Trypanosoma brucei Tb927.11.4300 60S ribosomal protein L18, putative

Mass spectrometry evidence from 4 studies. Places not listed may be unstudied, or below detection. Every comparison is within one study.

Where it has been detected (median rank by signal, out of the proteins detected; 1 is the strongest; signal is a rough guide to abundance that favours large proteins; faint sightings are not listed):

* bloodstream form	no. 140 of 3900 (1 study)
* cultured cells	no. 170 of 3600 (3 studies, 130 to 430)

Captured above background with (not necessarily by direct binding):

* CARP3-BirA* proximity labelling vs control — streptavidin pull-downs from Trypanosoma brucei bloodstream forms — 2.8× (n=3)